Title: Proteins bound to the gld-1::gfp mRNA in UV-crosslinked Caenorhabditis elegans young adults

Young adult worms carrying a gld-1::gfp transgene expressed at endogenous levels were UV-crosslinked at 254 nm. The gld-1::gfp transcript was captured from whole-worm lysates with biotinylated DNA probes tiling the gfp coding sequence, and the bound proteins were identified by mass spectrometry. The control applied the same probes to wild-type N2 worms lacking any gfp transcript. GLD-1 is a germline KH-domain translational repressor that binds its own 3′ UTR, which makes it a built-in positive control.

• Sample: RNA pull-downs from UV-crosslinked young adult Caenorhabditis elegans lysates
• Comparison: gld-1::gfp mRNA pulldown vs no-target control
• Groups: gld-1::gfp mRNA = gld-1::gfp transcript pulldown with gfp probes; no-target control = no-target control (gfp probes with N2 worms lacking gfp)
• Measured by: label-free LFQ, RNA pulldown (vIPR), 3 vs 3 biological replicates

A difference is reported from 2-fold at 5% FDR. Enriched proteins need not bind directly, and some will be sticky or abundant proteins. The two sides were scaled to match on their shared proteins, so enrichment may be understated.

Of 216 proteins compared, 26 were enriched.

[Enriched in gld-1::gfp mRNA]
• CSD domain-containing protein (cey-3) [P91398]	35x, 3/3 agree
• CSD domain-containing protein (cey-2) [P91306]	25x, 3/3 agree
• Protein LSM14 homolog car-1 (car-1) [Q9XW17]	22x, 3/3 agree
• K Homology domain-containing protein (fubl-1) [Q2XMZ9]	9.8x, 3/3 agree
• ATP-dependent RNA helicase glh-1 (glh-1) [P34689]	9.1x, 3/3 agree
• RRM domain-containing protein (hrpr-1) [Q9NLD1]	6.3x, 3/3 agree
• Ras GTPase-activating protein-binding protein gtbp-1 (gtbp-1) [Q21351]	6.1x, 3/3 agree
• RRM domain-containing protein (sqd-1) [Q8MXR6]	5.7x, 3/3 agree
• Polyadenylate-binding protein (pab-1) [Q9U302]	5.2x, 3/3 agree
• RRM domain-containing protein (rbm-3.2) [O45713]	4.5x, 3/3 agree
• Small ribosomal subunit protein uS19 (rps-15) [Q9XVP0]	4x, 3/3 agree
• CSD domain-containing protein (cey-4) [G5EDV3]	4x, 3/3 agree
• rRNA 2'-O-methyltransferase fibrillarin (fib-1) [Q22053]	3.5x, 3/3 agree
• Staphylococcal nuclease domain-containing protein 1 (tsn-1) [Q19328]	2.1x, 3/3 agree
• Small ribosomal subunit protein uS3 (rps-3) [P48152]	2.1x, 3/3 agree
• ATP-dependent RNA helicase cgh-1 (cgh-1) [Q95YF3]	2.1x, 3/3 agree

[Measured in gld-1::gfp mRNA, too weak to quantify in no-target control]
• Female germline-specific tumor suppressor gld-1 (gld-1) [Q17339]	3/3 replicates
• Cytotoxic granule-associated RNA binding protein tiar-1 (tiar-1) [Q95QV8]	3/3 replicates
• K Homology domain-containing protein (fubl-2) [Q7Z145]	3/3 replicates
• Heterogeneous nuclear ribonucleoprotein A1 (hrpa-1) [Q22037]	3/3 replicates
• K Homology domain-containing protein (imph-1) [Q6A582]	3/3 replicates
• Piwi domain-containing protein (csr-1) [Q27GU1]	3/3 replicates
• PUM-HD domain-containing protein (puf-11) [Q8IU00]	3/3 replicates
• A-to-I RNA editing regulator adr-1 (adr-1) [Q9U3D6]	3/3 replicates
• ATP-dependent RNA helicase laf-1 (laf-1) [D0PV95]	3/3 replicates
• Nanos-type domain-containing protein (nos-3) [O18218]	3/3 replicates

GLD-1 itself was detected only in the target pulldown, consistent with it binding its own transcript. The other enriched proteins are largely germline RNA-binding proteins and RNP-granule components, such as the Y-box proteins CEY-2 and CEY-3, CAR-1, CGH-1, GLH-1, LAF-1, NOS-3 and PUF-11. A few ribosomal and nucleolar proteins, RPS-3, RPS-15 and FIB-1, are also modestly enriched.